**Gallus gallus E1BTA1 GPI ethanolamine phosphate transferase 3**

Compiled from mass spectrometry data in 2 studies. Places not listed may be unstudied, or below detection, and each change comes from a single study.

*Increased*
• day 15 vs day 1 of chondrogenic culture [chondrogenic micromass cultures from chicken embryonic limb bud chondroprogenitor cells]: 5.2× (n=3)
• day 6 vs day 1 of chondrogenic culture [chondrogenic micromass cultures from chicken embryonic limb bud chondroprogenitor cells]: 2.6× (n=3)

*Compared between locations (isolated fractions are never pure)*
• migrasomes (collagen) vs cell body [Gallus gallus embryo cells]: 3.2× higher (n=3)
• migrasomes (trypsin) vs cell body [Gallus gallus embryo cells]: 2.6× higher (n=2)